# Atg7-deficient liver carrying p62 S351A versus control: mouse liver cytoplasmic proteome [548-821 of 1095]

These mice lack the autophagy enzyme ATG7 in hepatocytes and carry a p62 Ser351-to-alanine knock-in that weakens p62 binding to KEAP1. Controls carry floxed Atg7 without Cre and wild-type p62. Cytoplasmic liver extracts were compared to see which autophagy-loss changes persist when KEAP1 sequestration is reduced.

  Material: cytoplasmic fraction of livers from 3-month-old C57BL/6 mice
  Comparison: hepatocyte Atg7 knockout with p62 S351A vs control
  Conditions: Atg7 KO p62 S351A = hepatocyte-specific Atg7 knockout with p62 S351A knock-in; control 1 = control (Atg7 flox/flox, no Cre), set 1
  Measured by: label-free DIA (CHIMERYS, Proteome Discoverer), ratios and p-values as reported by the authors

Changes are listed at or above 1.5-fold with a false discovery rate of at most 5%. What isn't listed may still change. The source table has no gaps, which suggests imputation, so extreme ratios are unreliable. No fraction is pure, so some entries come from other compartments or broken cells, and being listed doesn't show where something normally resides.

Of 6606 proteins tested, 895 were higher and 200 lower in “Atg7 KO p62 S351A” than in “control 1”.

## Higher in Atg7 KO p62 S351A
Gene	Protein id	Name	Fold change
Tmx3	Q8BXZ1	Protein disulfide-isomerase TMX3	2.9×
Tpst2	O88856	Protein-tyrosine sulfotransferase 2	2.9×
Myo9b	Q9QY06	Unconventional myosin-IXb	2.9×
Sh3bgrl3	Q91VW3	SH3 domain-binding glutamic acid-rich-like protein 3	2.9×
Ubap1	Q8BH48	Ubiquitin-associated protein 1	2.9×
Ikbkg	O88522	NF-kappa-B essential modulator	2.9×
Anxa4	P97429	Annexin A4	2.9×
Akr1b1	P45376	Aldo-keto reductase family 1 member B1	2.9×
Nubp2	Q9R061	Cytosolic Fe-S cluster assembly factor NUBP2	2.9×
Anapc5	Q8BTZ4	Anaphase-promoting complex subunit 5	2.9×
Gnl1	P36916	Guanine nucleotide-binding protein-like 1	2.8×
Rbm5	Q91YE7	RNA-binding protein 5	2.8×
Prkaca	P05132	cAMP-dependent protein kinase catalytic subunit alpha	2.8×
Lemd2	Q6DVA0	LEM domain-containing protein 2	2.8×
Prkacb	P68181	cAMP-dependent protein kinase catalytic subunit beta	2.8×
Acot9	Q9R0X4	Acyl-coenzyme A thioesterase 9, mitochondrial	2.8×
Hps5	P59438	BLOC-2 complex member HPS5	2.8×
Tfrc	Q62351	Transferrin receptor protein 1	2.8×
Atp2c1	Q80XR2	Calcium-transporting ATPase type 2C member 1	2.8×
Vat1	Q62465	Synaptic vesicle membrane protein VAT-1 homolog	2.8×
Parp10	Q8CIE4	Protein mono-ADP-ribosyltransferase PARP10	2.8×
Mad2l1	Q9Z1B5	Mitotic spindle assembly checkpoint protein MAD2A	2.8×
Sdr39u1	Q5M8N4	Epimerase family protein SDR39U1	2.8×
Elmo1	Q8BPU7	Engulfment and cell motility protein 1	2.8×
Strbp	Q91WM1	Spermatid perinuclear RNA-binding protein	2.8×
Epg5	Q80TA9	Ectopic P granules protein 5 homolog	2.8×
Trip6	Q9Z1Y4	Thyroid receptor-interacting protein 6	2.8×
Pgrmc1	O55022	Membrane-associated progesterone receptor component 1	2.8×
Golt1b	Q9CR60	Vesicle transport protein GOT1B	2.8×
Jpt2	Q6PGH2	Jupiter microtubule associated homolog 2	2.8×
Ndc1	Q8VCB1	Nucleoporin NDC1	2.7×
Camk2d	Q6PHZ2	Calcium/calmodulin-dependent protein kinase type II subunit delta	2.7×
Ap5b1	Q3TAP4	AP-5 complex subunit beta-1	2.7×
Aox1	O54754	Aldehyde oxidase 1	2.7×
Sec62	Q8BU14	Translocation protein SEC62	2.7×
Sumf2	Q8BPG6	Inactive C-alpha-formylglycine-generating enzyme 2	2.7×
Gss	P51855	Glutathione synthetase	2.7×
Retreg3	Q9CQV4	Reticulophagy regulator 3	2.7×
Atg4a	Q8C9S8	Cysteine protease ATG4A	2.7×
Gsr	P47791	Glutathione reductase, mitochondrial	2.7×
Git1	Q68FF6	ARF GTPase-activating protein GIT1	2.7×
Cdk6	Q64261	Cyclin-dependent kinase 6	2.7×
Rps6ka1	P18653	Ribosomal protein S6 kinase alpha-1	2.7×
Yipf4	Q8C407	Protein YIPF4	2.7×
Slc12a9	Q99MR3	Solute carrier family 12 member 9	2.7×
Fut11	Q8BHC9	GDP-fucose protein O-fucosyltransferase 4	2.7×
Nt5c	Q9JM14	5'(3')-deoxyribonucleotidase, cytosolic type	2.6×
Abhd12	Q99LR1	Lysophosphatidylserine lipase ABHD12	2.6×
Rnf135	Q9CWS1	E3 ubiquitin-protein ligase RNF135	2.6×
Rnaset2b	C0HKG6	Ribonuclease T2-B	2.6×
F12	Q80YC5	Coagulation factor XII	2.6×
Edem2	Q8BJT9	ER degradation-enhancing alpha-mannosidase-like protein 2	2.6×
Tmem82	Q8R115	Transmembrane protein 82	2.6×
Bag1	Q60739	BAG family molecular chaperone regulator 1	2.6×
Tor1a	Q9ER39	Torsin-1A	2.6×
Myadm	O35682	Myeloid-associated differentiation marker	2.6×
Tpmt	O55060	Thiopurine S-methyltransferase	2.6×
Rnf213	E9Q555	E3 ubiquitin-protein ligase RNF213	2.6×
C1qa	P98086	Complement C1q subcomponent subunit A	2.6×
Thop1	Q8C1A5	Thimet oligopeptidase	2.6×
Agpat3	Q9D517	1-acyl-sn-glycerol-3-phosphate acyltransferase gamma	2.6×
Srrm2	Q8BTI8	Serine/arginine repetitive matrix protein 2	2.6×
Arhgdib	Q61599	Rho GDP-dissociation inhibitor 2	2.6×
Uxs1	Q91XL3	UDP-glucuronic acid decarboxylase 1	2.6×
Slc27a4	Q91VE0	Long-chain fatty acid transport protein 4	2.6×
Abhd10	Q6PE15	Palmitoyl-protein thioesterase ABHD10, mitochondrial	2.6×
C1galt1	Q9JJ06	Glycoprotein-N-acetylgalactosamine 3-beta-galactosyltransferase 1	2.6×
Ces1	Q8VCC2	Liver carboxylesterase 1	2.6×
Stbd1	Q8C7E7	Starch-binding domain-containing protein 1	2.6×
Bloc1s3	Q5U5M8	Biogenesis of lysosome-related organelles complex 1 subunit 3	2.5×
Cp	Q61147	Ceruloplasmin	2.5×
Srsf4	Q8VE97	Serine/arginine-rich splicing factor 4	2.5×
Nsmaf	O35242	Protein FAN	2.5×
Gstm6	O35660	Glutathione S-transferase Mu 6	2.5×
Ilvbl	Q8BU33	2-hydroxyacyl-CoA lyase 2	2.5×
Bpnt2	Q80V26	Golgi-resident adenosine 3',5'-bisphosphate 3'-phosphatase	2.5×
Atg13	Q91YI1	Autophagy-related protein 13	2.5×
Arhgef5	E9Q7D5	Rho guanine nucleotide exchange factor 5	2.5×
Mapre3	Q6PER3	Microtubule-associated protein RP/EB family member 3	2.5×
Capn1	O35350	Calpain-1 catalytic subunit	2.5×
Hacd2	Q9D3B1	Very-long-chain (3R)-3-hydroxyacyl-CoA dehydratase 2	2.5×
Fbxo6	Q9QZN4	F-box only protein 6	2.5×
Atl3	Q91YH5	Atlastin-3	2.5×
Ubac2	Q8R1K1	Ubiquitin-associated domain-containing protein 2	2.5×
Tex2	Q6ZPJ0	Testis-expressed protein 2	2.5×
Mrtfb	P59759	Myocardin-related transcription factor B	2.5×
Ero1a	Q8R180	ERO1-like protein alpha	2.5×
Cpb2	Q9JHH6	Carboxypeptidase B2	2.5×
Akr1b8	P45377	Aldose reductase-related protein 2	2.5×
Bola3	Q8CEI1	BolA-like protein 3	2.5×
Reep5	Q60870	Receptor expression-enhancing protein 5	2.5×
Samd9l	Q69Z37	Sterile alpha motif domain-containing protein 9-like	2.5×
Nap1l1	P28656	Nucleosome assembly protein 1-like 1	2.5×
Galnt1	O08912	Polypeptide N-acetylgalactosaminyltransferase 1	2.5×
Kdsr	Q6GV12	3-ketodihydrosphingosine reductase	2.5×
Cd36	Q08857	Platelet glycoprotein 4	2.5×
Clip2	Q9Z0H8	CAP-Gly domain-containing linker protein 2	2.5×
Ltf	P08071	Lactotransferrin	2.4×
Tbcd	Q8BYA0	Tubulin-specific chaperone D	2.4×
Vkorc1l1	Q6TEK5	Vitamin K epoxide reductase complex subunit 1-like protein 1	2.4×
Aprt	P08030	Adenine phosphoribosyltransferase	2.4×
Pgrmc2	Q80UU9	Membrane-associated progesterone receptor component 2	2.4×
Ube2o	Q6ZPJ3	(E3-independent) E2 ubiquitin-conjugating enzyme UBE2O	2.4×
Acot8	P58137	Acyl-coenzyme A thioesterase 8	2.4×
Tm9sf3	Q9ET30	Transmembrane 9 superfamily member 3	2.4×
Vma21	Q78T54	Vacuolar ATPase assembly integral membrane protein Vma21	2.4×
Gsk3a	Q2NL51	Glycogen synthase kinase-3 alpha	2.4×
Tbcel	Q8C5W3	Tubulin-specific chaperone cofactor E-like protein	2.4×
Lzic	Q8K3C3	Protein LZIC	2.4×
Cyb5d2	Q5SSH8	Neuferricin	2.4×
Sri	Q6P069	Sorcin	2.4×
Gsta1	P13745	Glutathione S-transferase A1	2.4×
Tdrd7	Q8K1H1	Tudor domain-containing protein 7	2.4×
Tmem120a	Q8C1E7	Transmembrane protein 120A	2.4×
Dohh	Q99LN9	Deoxyhypusine hydroxylase	2.4×
Hsd17b12	O70503	Very-long-chain 3-oxoacyl-CoA reductase	2.4×
S100a10	P08207	Protein S100-A10	2.4×
Igf2r	Q07113	Cation-independent mannose-6-phosphate receptor	2.4×
Wnk1	P83741	Serine/threonine-protein kinase WNK1	2.4×
F10	O88947	Coagulation factor X	2.4×
Selenof	Q9ERR7	Selenoprotein F	2.4×
Plekhf1	Q3TB82	Pleckstrin homology domain-containing family F member 1	2.4×
Pon3	Q62087	Serum paraoxonase/lactonase 3	2.4×
Gale	Q8R059	UDP-glucose 4-epimerase	2.4×
Limd1	Q9QXD8	LIM domain-containing protein 1	2.4×
Get4	Q9D1H7	Golgi to ER traffic protein 4 homolog	2.4×
Tbc1d17	Q8BYH7	TBC1 domain family member 17	2.4×
Fhod1	Q6P9Q4	FH1/FH2 domain-containing protein 1	2.4×
Acsl4	Q9QUJ7	Long-chain-fatty-acid--CoA ligase 4	2.4×
Pex16	Q91XC9	Peroxisomal membrane protein PEX16	2.3×
Colgalt1	Q8K297	Procollagen galactosyltransferase 1	2.3×
Dhrs7	Q9CXR1	Dehydrogenase/reductase SDR family member 7	2.3×
Erp29	P57759	Endoplasmic reticulum resident protein 29	2.3×
Wdr41	Q3UDP0	WD repeat-containing protein 41	2.3×
Cdipt	Q8VDP6	CDP-diacylglycerol--inositol 3-phosphatidyltransferase	2.3×
Cast	P51125	Calpastatin	2.3×
Tax1bp3	Q9DBG9	Tax1-binding protein 3	2.3×
Gcc2	Q8CHG3	GRIP and coiled-coil domain-containing protein 2	2.3×
Tns3	Q5SSZ5	Tensin-3	2.3×
Gsta4	P24472	Glutathione S-transferase A4	2.3×
Pir	Q9D711	Pirin	2.3×
Kif3a	P28741	Kinesin-like protein KIF3A	2.3×
Gstm5	P48774	Glutathione S-transferase Mu 5	2.3×
Slc39a11	Q8BWY7	Zinc transporter ZIP11	2.3×
Hacd3	Q8K2C9	Very-long-chain (3R)-3-hydroxyacyl-CoA dehydratase 3	2.3×
Ugt1a6	Q64435	UDP-glucuronosyltransferase 1A6	2.3×
Tmem168	Q91VX9	Transmembrane protein 168	2.3×
Ciapin1	Q8WTY4	Anamorsin	2.3×
Dapk3	O54784	Death-associated protein kinase 3	2.3×
Pik3ap1	Q9EQ32	Phosphoinositide 3-kinase adapter protein 1	2.3×
Erap1	Q9EQH2	Endoplasmic reticulum aminopeptidase 1	2.3×
Capn2	O08529	Calpain-2 catalytic subunit	2.3×
Sacm1l	Q9EP69	Phosphatidylinositol-3-phosphatase SAC1	2.3×
Tmem245	B1AZA5	Transmembrane protein 245	2.3×
Borcs5	Q9D920	BLOC-1-related complex subunit 5	2.3×
Nup93	Q8BJ71	Nuclear pore complex protein Nup93	2.3×
Adpgk	Q8VDL4	ADP-dependent glucokinase	2.3×
Aak1	Q3UHJ0	AP2-associated protein kinase 1	2.3×
Psmf1	Q8BHL8	Proteasome inhibitor PI31 subunit	2.3×
Gclc	P97494	Glutamate--cysteine ligase catalytic subunit	2.3×
Cotl1	Q9CQI6	Coactosin-like protein	2.3×
Arl8a	Q8VEH3	ADP-ribosylation factor-like protein 8A	2.3×
Gnpat	P98192	Dihydroxyacetone phosphate acyltransferase	2.3×
Sigmar1	O55242	Sigma non-opioid intracellular receptor 1	2.3×
Niban1	Q3UW53	Protein Niban 1	2.3×
Prmt5	Q8CIG8	Protein arginine N-methyltransferase 5	2.3×
Fmo5	P97872	Flavin-containing monooxygenase 5	2.3×
H6pd	Q8CFX1	GDH/6PGL endoplasmic bifunctional protein	2.3×
Slc35d2	Q762D5	Nucleotide sugar transporter SLC35D2	2.3×
Pigs	Q6PD26	GPI-anchor transamidase component PIGS	2.3×
Smcr8	Q3UMB5	Guanine nucleotide exchange protein SMCR8	2.3×
Kdelr1	Q99JH8	ER lumen protein-retaining receptor 1	2.3×
Rnf126	Q91YL2	E3 ubiquitin-protein ligase RNF126	2.3×
Tsc22d4	Q9EQN3	TSC22 domain family protein 4	2.3×
C1galt1c1	Q9JMG2	C1GALT1-specific chaperone 1	2.3×
Mttp	O08601	Microsomal triglyceride transfer protein large subunit	2.3×
Slc9a6	A1L3P4	Sodium/hydrogen exchanger 6	2.2×
Vbp1	P61759	Prefoldin subunit 3	2.2×
Pgp	Q8CHP8	Glycerol-3-phosphate phosphatase	2.2×
Ufsp2	Q99K23	Ufm1-specific protease 2	2.2×
Pex19	Q8VCI5	Peroxisomal biogenesis factor 19	2.2×
Rce1	P57791	CAAX prenyl protease 2	2.2×
Ugp2	Q91ZJ5	UTP--glucose-1-phosphate uridylyltransferase	2.2×
Sdf2	Q9DCT5	Stromal cell-derived factor 2	2.2×
Ccdc6	D3YZP9	Coiled-coil domain-containing protein 6	2.2×
Mcrip2	Q9CQB2	MAPK regulated corepressor interacting protein 2	2.2×
Txndc12	Q9CQU0	Thioredoxin domain-containing protein 12	2.2×
Syap1	Q9D5V6	Synapse-associated protein 1	2.2×
Mpdu1	Q9R0Q9	Mannose-P-dolichol utilization defect 1 protein	2.2×
Dlgap4	B1AZP2	Disks large-associated protein 4	2.2×
Twsg1	Q9EP52	Twisted gastrulation protein homolog 1	2.2×
Txnrd3	Q99MD6	Thioredoxin reductase 3	2.2×
Alg2	Q9DBE8	Alpha-1,3/1,6-mannosyltransferase ALG2	2.2×
Cisd2	Q9CQB5	CDGSH iron-sulfur domain-containing protein 2	2.2×
Tom1l2	Q5SRX1	TOM1-like protein 2	2.2×
Trex1	Q91XB0	Three-prime repair exonuclease 1	2.2×
Tmem115	Q9WUH1	Transmembrane protein 115	2.2×
Rnase4	Q9JJH1	Ribonuclease 4	2.2×
Mgat1	P27808	Alpha-1,3-mannosyl-glycoprotein 2-beta-N-acetylglucosaminyltransferase	2.2×
Rhbdd1	Q8BHC7	Rhomboid-related protein 4	2.2×
Nup155	Q99P88	Nuclear pore complex protein Nup155	2.2×
Pxmp4	Q9JJW0	Peroxisomal membrane protein 4	2.2×
Mesd	Q9ERE7	LRP chaperone MESD	2.2×
Capns1	O88456	Calpain small subunit 1	2.2×
Zmpste24	Q80W54	CAAX prenyl protease 1 homolog	2.2×
Aifm2	Q8BUE4	Ferroptosis suppressor protein 1	2.2×
Pde6d	O55057	Retinal rod rhodopsin-sensitive cGMP 3',5'-cyclic phosphodiesterase subunit delta	2.2×
Pip4k2c	Q91XU3	Phosphatidylinositol 5-phosphate 4-kinase type-2 gamma	2.2×
Atp11b	Q6DFW5	Phospholipid-transporting ATPase IF	2.2×
Myo5b	P21271	Unconventional myosin-Vb	2.2×
Kctd21	Q3URF8	BTB/POZ domain-containing protein KCTD21	2.2×
Ciao2a	Q9DCL2	Cytosolic iron-sulfur assembly component 2A	2.2×
Rbpms	Q9WVB0	RNA-binding protein with multiple splicing	2.2×
Aldh1a7	O35945	Aldehyde dehydrogenase, cytosolic 1	2.2×
Tmx1	Q8VBT0	Thioredoxin-related transmembrane protein 1	2.1×
Pigb	Q9JJQ0	GPI alpha-1,2-mannosyltransferase 3	2.1×
Mydgf	Q9CPT4	Myeloid-derived growth factor	2.1×
Unc45a	Q99KD5	Protein unc-45 homolog A	2.1×
Atxn10	P28658	Ataxin-10	2.1×
Ube3c	Q80U95	Ubiquitin-protein ligase E3C	2.1×
Creld1	Q91XD7	Protein disulfide isomerase Creld1	2.1×
Derl1	Q99J56	Derlin-1	2.1×
Scyl1	Q9EQC5	N-terminal kinase-like protein	2.1×
Uggt1	Q6P5E4	UDP-glucose:glycoprotein glucosyltransferase 1	2.1×
Baat	Q91X34	Bile acid-CoA:amino acid N-acyltransferase	2.1×
Erlin2	Q8BFZ9	Erlin-2	2.1×
Sgpp1	Q9JI99	Sphingosine-1-phosphate phosphatase 1	2.1×
Herc4	Q6PAV2	Probable E3 ubiquitin-protein ligase HERC4	2.1×
Naa30	Q8CES0	N-alpha-acetyltransferase 30	2.1×
Elp6	Q8BK75	Elongator complex protein 6	2.1×
Acaa1a	Q921H8	3-ketoacyl-CoA thiolase A, peroxisomal	2.1×
Chmp4b	Q9D8B3	Charged multivesicular body protein 4b	2.1×
Elp1	Q7TT37	Elongator complex protein 1	2.1×
Ptpra	P18052	Receptor-type tyrosine-protein phosphatase alpha	2.1×
Tigar	Q8BZA9	Fructose-2,6-bisphosphatase TIGAR	2.1×
Apmap	Q9D7N9	Adipocyte plasma membrane-associated protein	2.1×
Rabac1	Q9Z0S9	Prenylated Rab acceptor protein 1	2.1×
Akt1s1	Q9D1F4	Proline-rich AKT1 substrate 1	2.1×
Nt5c3a	Q9D020	Cytosolic 5'-nucleotidase 3A	2.1×
Fcsk	Q7TMC8	L-fucose kinase	2.1×
Map7d1	A2AJI0	MAP7 domain-containing protein 1	2.1×
Elp3	Q9CZX0	Elongator complex protein 3	2.1×
Pomp	Q9CQT5	Proteasome maturation protein	2.1×
Arfip1	G5E8V9	Arfaptin-1	2.1×
Wdr77	Q99J09	Methylosome protein WDR77	2.1×
Actr10	Q9QZB7	Actin-related protein 10	2.1×
Hpx	Q91X72	Hemopexin	2.1×
Rexo2	Q9D8S4	Oligoribonuclease, mitochondrial	2.1×
Anks1a	P59672	Ankyrin repeat and SAM domain-containing protein 1A	2.1×
Map2k1	P31938	Dual specificity mitogen-activated protein kinase kinase 1	2.1×
Vcl	Q64727	Vinculin	2.1×
Jagn1	Q5XKN4	Protein jagunal homolog 1	2.1×
Scyl3	Q9DBQ7	Protein-associating with the carboxyl-terminal domain of ezrin	2.1×
Mylk	Q6PDN3	Myosin light chain kinase, smooth muscle	2×
Habp4	Q9JKS5	Intracellular hyaluronan-binding protein 4	2×
Lasp1	Q61792	LIM and SH3 domain protein 1	2×
Dock10	Q8BZN6	Dedicator of cytokinesis protein 10	2×
Arf4	P61750	ADP-ribosylation factor 4	2×
Galnt2	Q6PB93	Polypeptide N-acetylgalactosaminyltransferase 2	2×
Supt6h	Q62383	Transcription elongation factor SPT6	2×
Anxa7	Q07076	Annexin A7	2×
Pex11g	Q6P6M5	Peroxisomal membrane protein 11C	2×
Tbc1d15	Q9CXF4	TBC1 domain family member 15	2×
Brcc3	P46737	Lys-63-specific deubiquitinase BRCC36	2×
Ugt1a9	Q62452	UDP-glucuronosyltransferase 1A9	2×
Pex11b	Q9Z210	Peroxisomal membrane protein 11B	2×
Cyp20a1	Q8BKE6	Cytochrome P450 20A1	2×
Shtn1	Q8K2Q9	Shootin-1	2×
Bax	Q07813	Apoptosis regulator BAX	2×
Ppp4r1	Q8K2V1	Serine/threonine-protein phosphatase 4 regulatory subunit 1	2×
Mboat7	Q8CHK3	Membrane-bound acylglycerophosphatidylinositol O-acyltransferase MBOAT7	2×
Dnajc16	Q80TN4	DnaJ homolog subfamily C member 16	2×
Alg5	Q9DB25	Dolichyl-phosphate beta-glucosyltransferase	2×
Fam114a1	Q9D281	Protein Noxp20	2×